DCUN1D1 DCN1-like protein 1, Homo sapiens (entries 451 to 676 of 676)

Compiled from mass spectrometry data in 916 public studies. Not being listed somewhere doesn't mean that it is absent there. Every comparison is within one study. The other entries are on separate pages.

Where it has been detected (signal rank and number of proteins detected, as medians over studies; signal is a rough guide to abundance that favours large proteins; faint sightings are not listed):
- hepatocyte spheroids; no. 2200 of 3400 (2 studies, 2000 to 2300)
- TT cells; no. 3300 of 8100 (1 study)
- PNT1A cells; no. 2700 of 5300 (1 study)
- MOLT-16 cells; no. 2200 of 3400 (1 study)
- melanoma; no. 3200 of 7400 (2 studies, 1800 to 4600)
- iPSC-derived midbrain progenitor cells; no. 3000 of 6700 (1 study)
- A549-ACE2 cells (Homo sapiens with Severe acute respiratory syndrome coronavirus 2); no. 2800 of 5700 (3 studies, 2800 to 3200)
- renal proximal tubular epithelial cells; no. 3200 of 7500 (1 study)
- exocrine pancreas; no. 2900 of 5800 (2 studies, 2400 to 3400)
- myocardium; no. 2900 of 6000 (1 study)
- HPB-ALL cells; no. 2100 of 3200 (1 study)
- right atrium; no. 2700 of 5200 (2 studies, 2500 to 2900)
- occipital cortex; no. 2300 of 3800 (1 study)
- soleus muscle; no. 2200 of 3600 (1 study)
- U1 cells (Homo sapiens with Human immunodeficiency virus 1); no. 3000 of 6400 (1 study)
- prostate cancer cells; no. 3500 of 8400 (2 studies, 2400 to 4500)
- kidney tubulointerstitium; no. 3100 of 6800 (1 study)
- lentoid bodies; no. 3500 of 8700 (1 study)
- SW620 cells; no. 3100 of 6700 (4 studies, 2300 to 3800)
- KG-1a cells; no. 2900 of 6000 (1 study)
- umbilical vein endothelial cells; no. 2800 of 5600 (4 studies, 1600 to 3700)
- peripheral blood leukemia cells; no. 2800 of 5600 (3 studies)
- H9 embryonic stem cells; no. 2600 of 4600 (1 study)
- lung adenocarcinoma cells; no. 3200 of 7100 (2 studies, 2400 to 4000)
- BT40 cells; no. 2600 of 4600 (1 study)
- brain organoids (Homo sapiens with Oropouche virus); no. 2700 of 5200 (1 study)
- ARPE-19 cells; no. 3100 of 6600 (2 studies, 2700 to 3400)
- CCRF-CEM cells; no. 2300 of 3600 (1 study)
- T cells; no. 2400 of 4000 (5 studies, 1400 to 2700)
- THP-1 cells (Homo sapiens with Semliki Forest virus); no. 2700 of 4900 (1 study)
- cancer-associated fibroblasts; no. 3100 of 6700 (2 studies, 2200 to 4100)
- dermal lymphatic endothelial cells; no. 2600 of 4600 (1 study)
- SKOV3-IP1 cells; no. 3000 of 6300 (1 study)
- lung tumor; no. 2900 of 5700 (4 studies, 2300 to 4900)
- HCCLM3 cells; no. 2900 of 5800 (1 study)
- OVSAHO cells; no. 2700 of 5000 (1 study)
- 293T cells (Homo sapiens with Severe acute respiratory syndrome coronavirus 2); no. 3400 of 7600 (1 study)
- 293T cells; no. 3400 of 7600 (1 study)
- A549-ACE2 cells (Homo sapiens with Severe acute respiratory syndrome-related coronavirus); no. 2900 of 5700 (1 study)
- motor cortex; no. 2100 of 3000 (1 study)
- cancer cell lines; no. 3200 of 6900 (2 studies, 2800 to 3700)
- head and neck squamous cell carcinoma tumor; no. 3700 of 9200 (1 study)
- CD4+ CAR-T cells; no. 2800 of 5100 (1 study)
- Caki-2 cells; no. 2200 of 3300 (1 study)
- MFM223 and MDA-MB-231 cells; no. 3200 of 6900 (1 study)
- NCI-H2030 cells; no. 2900 of 5600 (2 studies, 2800 to 3000)
- MO3.13 cells; no. 2200 of 3200 (1 study)
- GSC456 glioblastoma stem cells; no. 3300 of 7000 (1 study)
- brainstem; no. 2500 of 4000 (1 study)
- patient-derived tumoroids; no. 3200 of 6600 (1 study)
- JHOC-5 cells; no. 3200 of 6900 (2 studies, 3000 to 3500)
- P12-ICHIKAWA cells; no. 2300 of 3300 (1 study)
- ileum; no. 2300 of 3500 (1 study)
- OMM2.5 cells; no. 2300 of 3400 (1 study)
- ALL-SIL cells; no. 2300 of 3300 (1 study)
- cardiac fibroblasts; no. 2500 of 3900 (1 study)
- aortic valve; no. 2500 of 3800 (1 study)
- Flp-In T-REx 293 cells; no. 3600 of 8300 (1 study)
- hippocampus; no. 2600 of 4100 (1 study)
- OCI-AML3 cells; no. 2600 of 4300 (3 studies, 2500 to 3000)
- T2 cells; no. 2700 of 4700 (1 study)
- aortic endothelial cells; no. 3700 of 8600 (1 study)
- A375 cells; no. 3100 of 6100 (11 studies, middle half 2600 to 3600)
- blood outgrowth endothelial cells; no. 3700 of 8300 (1 study)
- JeKo-1 cells; no. 3000 of 5500 (1 study)
- liver endothelial cells; no. 3700 of 8400 (1 study)
- U-87 MG cells; no. 3600 of 7900 (2 studies, 3000 to 4100)
- skin-derived mast cells; no. 2600 of 4100 (1 study)
- HMC3 cells; no. 3600 of 8100 (2 studies, 3000 to 4300)
- kidney organoids; no. 2500 of 3800 (2 studies, 2300 to 2800)
- Caki-1 cells; no. 2400 of 3400 (1 study)
- CA1 region of hippocampus; no. 3000 of 5300 (1 study)
- fibroblasts (Homo sapiens with Murine respirovirus); no. 3500 of 7300 (1 study)
- embryoid bodies; no. 3500 of 7200 (1 study)
- iPSC-derived dopaminergic neurons; no. 3800 of 8800 (1 study)
- neuroblastoma cells; no. 2500 of 3800 (1 study)
- pancreatic neuroendocrine neoplasm; no. 3400 of 7000 (1 study)
- KYSE-270 cells; no. 3700 of 8300 (1 study)
- Tig120 fibroblasts; no. 2400 of 3500 (1 study)
- cardiac endothelial cells; no. 3800 of 8400 (1 study)
- iPSC-derived cardiomyocyte differentiation culture; no. 2700 of 4400 (1 study)
- hESC-derived organoids; no. 3500 of 7200 (1 study)
- LUHMES cells; no. 2900 of 4700 (2 studies, 2200 to 3600)
- NLF cells; no. 2500 of 3600 (1 study)
- brain endothelial cells; no. 3800 of 8500 (1 study)
- KURAMOCHI cells; no. 3000 of 5100 (1 study)
- kidney endothelial cells; no. 3800 of 8500 (1 study)
- KGN cells; no. 2700 of 4100 (3 studies, 2000 to 2800)
- myotubes; no. 2900 of 4800 (1 study)
- lung endothelial cells; no. 3900 of 8500 (1 study)
- A549-ACE2 cells; no. 3200 of 5700 (3 studies, 3100 to 3200)
- breast; no. 3400 of 6600 (2 studies, 3100 to 3800)
- HEK293A cells; no. 2800 of 4400 (1 study)
- urothelial tumoroids; no. 2600 of 3800 (1 study)
- NCI-H929 cells; no. 4000 of 8500 (1 study)
- pancreatic cancer cells; no. 3600 of 7000 (2 studies, 3400 to 3800)
- CD34+ bone marrow cells; no. 2800 of 4100 (1 study)
- OE33 cells; no. 3200 of 5500 (1 study)
- IGROV1 cells; no. 3100 of 5200 (1 study)
- esophagus; no. 3300 of 5900 (2 studies, 3300 to 3400)
- RD cells; no. 3800 of 7700 (2 studies, 3500 to 4200)
- HFF-1 cells; no. 2800 of 4000 (3 studies, 2000 to 4500)
- dentate gyrus; no. 3000 of 4900 (1 study)
- ES-2 cells; no. 3000 of 4800 (1 study)
- RPTEC/TERT1 cells; no. 2800 of 4000 (1 study)
- Hep3B2.1-7 cells; no. 3600 of 6600 (1 study)
- midbrain organoids; no. 3500 of 6300 (1 study)
- iPSC-derived cardiac cells; no. 3600 of 6800 (1 study)
- JJN-3 cells; no. 4100 of 8400 (1 study)
- breast tumor; no. 3000 of 4500 (2 studies, 2800 to 3200)
- SU.86.86 cells; no. 4000 of 7900 (1 study)
- valve interstitial cells; no. 3900 of 7600 (1 study)
- colon mucosa; no. 3100 of 4600 (2 studies, 2700 to 3400)
- gingival fibroblasts (Homo sapiens with Human alphaherpesvirus 1); no. 3300 of 5200 (1 study)
- HBEC3-KT cells; no. 3100 of 4600 (1 study)
- LGG275 astrocytoma cells; no. 3300 of 5300 (1 study)
- iPSC-derived astrocytes (Homo sapiens with JC polyomavirus); no. 4000 of 7600 (1 study)
- LM3 cells; no. 3300 of 5300 (1 study)
- SNU-423 cells; no. 3800 of 6600 (1 study)
- DKFZ-BT40 cells; no. 3500 of 5600 (1 study)
- endothelial colony forming cells; no. 4200 of 8300 (1 study)
- HUVEC; no. 3800 of 6500 (5 studies, 1600 to 4600)
- Burkitt lymphoma tumor; no. 3300 of 4900 (1 study)
- bladder cancer cell lines; no. 3300 of 4900 (1 study)
- liver sinusoidal endothelial cells; no. 3900 of 6800 (1 study)
- pancreas; no. 3800 of 6200 (1 study)
- interventricular septum; no. 3500 of 5400 (1 study)
- exocrine pancreas parenchyma; no. 3700 of 5900 (1 study)
- colon goblet cells; no. 3900 of 6800 (1 study)
- aortic smooth muscle cells; no. 3500 of 5300 (1 study)
- Huh7 cells (Homo sapiens with MERS coronavirus); no. 4000 of 6900 (1 study)
- tumor; no. 3900 of 6200 (1 study)
- iPSC-derived astrocytes; no. 4100 of 6900 (3 studies, 3200 to 4900)
- DKFZ-BT66 cells; no. 3700 of 5700 (1 study)
- craniopharyngioma; no. 3600 of 5300 (1 study)
- thoracic aorta; no. 4200 of 6800 (1 study)
- induced hepatocytes; no. 3900 of 5900 (1 study)
- HaCaT cells (Homo sapiens with Human alphaherpesvirus 1); no. 4000 of 5800 (1 study)
- skin tumor; no. 4300 of 6500 (1 study)
- VL-17A cells; no. 4200 of 6100 (1 study)
- hepatic stellate cells; no. 4400 of 6400 (1 study)
- colon organoids; no. 4800 of 7500 (1 study)
- RCC4 cells; no. 4400 of 6300 (1 study)
- iPSC-derived endothelial cells; no. 4600 of 6700 (1 study)
- retinal pigment epithelium; no. 4800 of 7100 (1 study)
- mammary xenograft tumor (Homo sapiens with Mus musculus); no. 5200 of 8100 (1 study)
- OV231 cells; no. 5000 of 7200 (1 study)
- D283 Med cells; no. 6500 of 9600 (1 study)

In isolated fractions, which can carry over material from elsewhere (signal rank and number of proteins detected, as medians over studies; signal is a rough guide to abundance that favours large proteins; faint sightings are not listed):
- blood, depleted of abundant proteins; no. 270 of 1100 (1 study)
- SW480 cells, culture medium; no. 980 of 5100 (1 study)
- IMR-90 cells, soluble fraction; no. 1400 of 7100 (1 study)
- LS1034 cells, culture medium; no. 1300 of 5700 (1 study)
- BEAS-2B cells, nucleus; no. 1000 of 3600 (1 study)
- HEK293F cells, cytoplasm; no. 1400 of 5700 (1 study)
- fibroblasts, cytosol; no. 1700 of 6100 (1 study)
- fibroblasts, cytosol (Homo sapiens with Murine respirovirus); no. 1700 of 5900 (1 study)

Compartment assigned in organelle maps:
- cytosol; NCI-H2009 cells, SGBS adipocytes, SGBS preadipocytes, iNeurons, iPSC-CMs

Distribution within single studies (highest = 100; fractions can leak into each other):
- T47D cells 100, BT-20 cells 65, HCC38 cells 64, MCF7 cells 62, down to CAL-51 cells 43
- HCC1937 cells 100, HCC1599 cells 79, MDA-MB-453 cells 70, SUM185PE cells 54, down to MDA-MB-231 cells 50
- RKO cells 100, induced pluripotent stem cells 38, HT-29 cells 26
- HEL92.1.7 cells 100, MM1 cells 98, OCI-AML2 cells 80, SD-1 cells 78, down to U-937 cells 37
- TALL-104 cells 100, MOLT-17 cells 70, P12-ICHIKAWA cells 67, CCRF-HSB-2 cells 66, down to Kasumi-2 cells 34
- COR-L24 cells 100, TT cells 69, KYSE-270 cells 51, SU.86.86 cells 43
- CAL-33 cells 100, SK-N-AS cells 68, Jurkat cells 52, HEK293T cells 32
- PLC/PRF/5 cells 100, Hep3B cells 79, HuH-1 cells 72, Huh7 cells 70, down to HLF cells 36
- A431 cells 100, MCF7 cells 91, BLM cells 87, SK-MEL-2 cells 83, down to K562 cells 43
- PLC/PRF/5 cells 100, Hep3B cells 79, HuH-1 cells 73, Huh7 cells 70, down to HLF cells 36
- NCI-H1437 cells culture medium 100, NCI-H1975 cells culture medium 79, NCI-H23 cells culture medium 36
- NIH:OVCAR-3 cells 100, CaOV3 cells 70, OVSAHO cells 58, JHOC-5 cells 52, down to A2780 cells 45

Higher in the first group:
- BT-549 triple-negative breast cancer cells vs non-tumorigenic MCF-10A cells [human BT-549 breast cancer cells vs human MCF-10A breast epithelial cells]: 1.5x (n=9)
- SARS-CoV-2 infection (24 h) vs mock [human Calu-3 cells]: 1.9x (n=3)
- day 43 vs day 0 of differentiation [human cerebral organoids derived from stem cells]: 1.5x (n=4)
- day 70 vs day 0 of differentiation [human cerebral organoids derived from stem cells]: 1.8x (n=4)
- day 120 vs day 0 of differentiation [human cerebral organoids derived from stem cells]: 1.8x (n=4)
- cortical organoids (IDMA medium) vs undifferentiated iPSCs [10-week cortical organoids differentiated from human induced pluripotent stem cells vs human induced pluripotent stem cells (UCLiOO017-A-1 line)]: 2x (n=3)
- conversion into adipocyte-like cells vs non-converted fibroblasts [normal human dermal fibroblasts cultured in vitro]: 1.9x (n=6)
- neoplastic parenchyma vs histologically healthy acinar parenchyma [microdissected parenchymal regions of pancreas from pancreatic ductal adenocarcinoma patients]: 3.1x (n=9)
- gefitinib-resistant HCC827/GR vs parental HCC827 [human HCC827 lung adenocarcinoma cells]: 1.5x (n=3)
- 5 uM alpha-amanitin (24 h) vs DMSO control [secretome (conditioned medium) of human Huh-7 cells]: 1.4x (n=2)
- Zika virus infection vs mock, in empty-vector control cells [human Huh7.5 hepatoma cells transduced with lentivirus]: 2.1x (n=4)
- day 7 vs day 0 of differentiation [human imBMEP-A immortalized bone marrow erythroid progenitor cells]: 1.7x (n=8)
- aneurysm tissue without thrombus vs control aorta [infrarenal abdominal aorta tissue from human adults]: 1.7x (n=5)
- day 17 of differentiation vs day 0 [human induced pluripotent stem cells differentiated into keratinocytes in culture]: 2.2x (n=5)
- IFNγ plus LPS (48 h) vs untreated [macrophages differentiated from human induced pluripotent stem cells]: 1.5x (n=3)
- day 15 of differentiation vs day 0, wild type [human LUHMES cells differentiated towards neurons in culture]: 1.7x (n=3)
- squamous cell carcinoma vs adenocarcinoma [early-stage non-small cell lung cancer tumours]: 1.4x (n=32)
- squamous cell carcinoma vs adenocarcinoma [primary non-small cell lung tumours from patients]: 1.8x (n=24)
- day 10 vs day 1 of differentiation, with IGF1 [primary human myotubes differentiated in culture from skeletal muscle myoblasts in serum-free medium]: 1.8x (n=4)
- 5 uM brequinar (7 days) vs DMSO [human PaTu-8902 pancreatic cancer cells]: 1.7x (n=3)
- STAU1 knockdown vs control [human RD embryonal rhabdomyosarcoma cells]: 2.2x (n=3)
- retinoic acid (7 days) vs vehicle [human SH-SY5Y neuroblastoma cells]: 1.7x (n=3)
- 2 days after wounding vs 1 day after wounding [full-thickness skin biopsies from leg wounds of healthy older adults]: 1.4x (n=14)
- Semliki Forest virus infection vs mock [human THP-1 cells]: 2x (n=4)
- TNF plus cycloheximide (24 h) vs before treatment [culture supernatant of human THP-1 cells]: 1.6x (n=4)

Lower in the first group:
- 120 days of differentiation vs undifferentiated stem cells [human neocortex-derived neuroepithelial stem cell cultures]: 1.7x (n=2)
- MG132 (from 2 h after infection) vs no MG132, in vaccinia virus infection at 12 h [human HFFF-TERT fibroblasts]: 1.5x (n=3)
- Torin2 (24 h) vs DMSO [human HMC3 microglial cells]: 1.6x (n=3)
- day 7 of neuronal differentiation vs undifferentiated iPSCs [human KOLF2.1J iPSCs differentiated into neurons in culture]: 1.6x (n=5)
- day 5 vs day 0 of doxycycline-induced NGN3 differentiation [human NGN3-inducible iPSC-derived neurons (NGN3m line) differentiated in culture]: 1.6x (n=3)
- day 5 vs day 3 of doxycycline-induced NGN3 differentiation [human NGN3-inducible iPSC-derived neurons (NGN3m line) differentiated in culture]: 1.9x (n=3)
- day 7 of differentiation vs day 0 iPSCs [human Ff-I01 iPSCs differentiated into hepatocyte-like cells in 2D culture]: 1.6x (n=3)
- day 11 of differentiation vs day 0 iPSCs [human Ff-I01 iPSCs differentiated into hepatocyte-like cells in 2D culture]: 1.6x (n=3)
- day 13 of differentiation vs day 0 iPSCs [human Ff-I01 iPSCs differentiated into hepatocyte-like cells in 2D culture]: 1.9x (n=3)
- day 17 of differentiation vs day 0 iPSCs [human Ff-I01 iPSCs differentiated into hepatocyte-like cells in 2D culture]: 3.5x (n=2)
- chronic BRAF-inhibitor resistant vs parental, both DMSO-treated [human K029A melanoma cells]: 1.8x (n=3)
- hepatocellular carcinoma tumor vs adjacent non-tumorous liver [immune cell-depleted cell pellets (tumor, hepatocyte and stromal cells) from liver tissue of patients with hepatocellular carcinoma]: 1.6x (n=29)
- severe alcohol-related hepatitis vs healthy liver [RIPA-soluble protein fraction of human liver tissue]: 1.6x (n=11)
- doxycycline-induced EWSR1-FLI1 knockdown vs untreated [human MHH-ES-1 Ewing sarcoma cells with doxycycline-inducible EWSR1-FLI1 shRNA]: 1.6x (n=3)
- doxycycline-induced EWSR1-FLI1 knockdown vs untreated [human RD-ES Ewing sarcoma cells with doxycycline-inducible EWSR1-FLI1 shRNA]: 1.7x (n=3)
- day 18 vs day 0 of neuronal induction, 3D culture [human ReNcell neural stem cells differentiated into neurons]: 1.5x (n=2)
- MZ1-resistant vs parental [human SUM159 breast cancer cells]: 2x (n=4)
- temozolomide for 6 days vs untreated [human U251 glioblastoma cells under continuous temozolomide treatment]: 2.4x (n=5)
- temozolomide for 10 days vs untreated [human U251 glioblastoma cells under continuous temozolomide treatment]: 1.8x (n=5)

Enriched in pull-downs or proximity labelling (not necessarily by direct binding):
- BioID2-CRBN pull-down vs control [streptavidin pull-downs of biotinylated proteins from cultured human epithelial cells expressing BioID2 constructs]: quantified only in BioID2-CRBN (n=5)
- ubiquitin pull-down vs empty beads [Strep-Tactin pull-downs from human HEK293T cell lysate]: quantified only in ubiquitin (n=3)

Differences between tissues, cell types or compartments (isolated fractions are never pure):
- nucleus vs cytosol, resting cells [Homo sapiens CD4+ T cells]: 4.1x lower (n=3)
- membrane/organelle fraction vs cytosol, resting cells [Homo sapiens CD4+ T cells]: 2.6x lower (n=3)
- isolated cerebral vessels vs bulk cortical tissue [cortical brain tissue of healthy adult humans]: 3.3x lower (n=4)
- nuclear fraction vs cytoplasmic fraction [Homo sapiens HEK293F cells]: 2.6x lower (n=4)
- HT-29 cells vs iPSCs [Homo sapiens]: 1.4x lower (n=3)
- Huh-7 Lunet hepatoma cells vs HEK293 cells [Homo sapiens]: quantified only in Huh-7 Lunet (n=4)
- KURAMOCHI vs NIHOVCAR3 cells [Homo sapiens]: 1.9x lower (n=6)
- MoVes vs small EVs [extracellular vesicles from human MDA-MB-231 breast cancer cells]: 1.6x higher (n=3)
- RKO cells vs iPSCs [Homo sapiens]: 2.6x higher (n=3)

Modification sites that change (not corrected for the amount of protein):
- S22 phosphorylation (Q96GG9): 10% serum (10 min) vs untreated [human cardiac myocytes (HCM) in culture]: 6x higher (n=4)
- S7 phosphorylation (Q96GG9): 18 nM carfilzomib (24 h) vs DMSO [human MM.1S multiple myeloma cells]: 32x higher (n=3)